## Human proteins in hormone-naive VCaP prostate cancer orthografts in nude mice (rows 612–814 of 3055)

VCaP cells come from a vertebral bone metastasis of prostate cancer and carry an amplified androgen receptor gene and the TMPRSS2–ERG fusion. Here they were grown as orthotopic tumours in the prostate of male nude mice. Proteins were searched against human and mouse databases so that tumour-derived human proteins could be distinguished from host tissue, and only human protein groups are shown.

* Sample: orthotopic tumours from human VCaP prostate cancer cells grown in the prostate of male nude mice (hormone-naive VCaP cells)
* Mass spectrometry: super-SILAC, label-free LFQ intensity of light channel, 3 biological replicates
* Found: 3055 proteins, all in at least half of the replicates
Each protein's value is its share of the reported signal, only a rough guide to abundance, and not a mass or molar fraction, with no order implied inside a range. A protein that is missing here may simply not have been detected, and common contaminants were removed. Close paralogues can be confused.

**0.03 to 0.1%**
* ABHD12
* ACOT9
* ACSM3
* ADPGK
* AK1
* APOOL
* BCCIP
* CACYBP
* CAPZA2
* CPT1A
* CPT2
* CRAT
* CYP51A1
* DARS2
* DBT
* DDOST
* DDX18
* DIDO1
* EEF1E1
* EPS15
* EXOSC10
* FAAH
* FAM120A
* FN3KRP
* GTPBP10
* HDDC2
* HIBCH
* HNMT
* HNRNPF
* IDH3A
* IPO5
* KDM3B
* LARP7
* LIMA1
* MLEC
* MOV10
* MRPL37
* MRPL9
* MRPS22
* MTHFS
* NASP
* ND5
* NDUFB4
* NIPSNAP2
* NUP107
* NUP93
* NXF1
* PACSIN2
* PARK7
* PGM2
* PMS1
* POR
* PPA2
* PPP5C
* PRKCD
* PRMT5
* PSMB5
* PSME2
* PUM3
* RFC4
* RPA2
* RPS27A
* RRP9
* SLC12A2
* SRSF9
* SUN2
* TCAF1
* TCP1
* THOP1
* TMEM70
* TOM1L1
* VAT1
* WARS1
* WDR3
* XPOT
* YWHAQ

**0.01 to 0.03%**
* AASDHPPT
* ABCB6
* ACAA1
* AGL
* ALDH16A1
* ARMT1
* ASPH
* ATXN10
* BAZ1B
* BDH1
* BOP1
* CAMSAP1
* CANT1
* CARS1
* CD276
* CDK1
* CLTC
* CNP
* COG2
* COPB2
* CPD
* CRISP3
* CRYBG1
* CRYL1
* CTPS1
* CYB5R1
* DHX30
* DPM1
* DSTN
* EIF4B
* EIF5B
* EIF6
* ELP1
* EMD
* ENDOD1
* EPM2AIP1
* ERO1A
* ERP29
* FEN1
* FOCAD
* G3BP1
* GALNT3
* GLB1
* GMPPB
* GNPNAT1
* GOSR1
* GPX1
* GSTT2B/GSTT2
* GTF3C4
* GTF3C5
* HDGF
* HK2
* HLTF
* HMBS
* IMPA1
* ITGB1
* ITPA
* LAMB1
* LARS2
* LAS1L
* LSS
* LYPLAL1
* MANF
* MMUT
* MRPL19
* MRPL4
* MRPL46
* MRPS7
* MSH2
* NAE1
* NARS2
* NCAM2
* NCAPG
* NCBP1
* NDRG3
* NDUFA5
* NDUFA8
* NIFK
* NLN
* NOL6
* NSDHL
* NT5DC2
* NUCB1
* OPLAH
* PDE12
* PLAA
* PLXNB2
* PREP
* PSME1
* PTPRJ
* RCN1
* RPL7L1
* RPRD2
* RTRAF
* SAFB
* SAP30
* SARS1
* SCFD1
* SEC23IP
* SEC24C
* SELENBP1
* SFXN2
* SIN3A
* SMC4
* SNRNP200
* SPTBN1
* SRI
* STAU1
* SUPT16H
* TBCB
* TBRG4
* TEX10
* THUMPD1
* TIMM50
* TM7SF2
* TM9SF2
* TMEM33
* TNPO3
* TOMM70
* TPT1
* TSNAX
* USP14
* VAPB
* VPS13C
* XPNPEP1
* YARS2
* YLPM1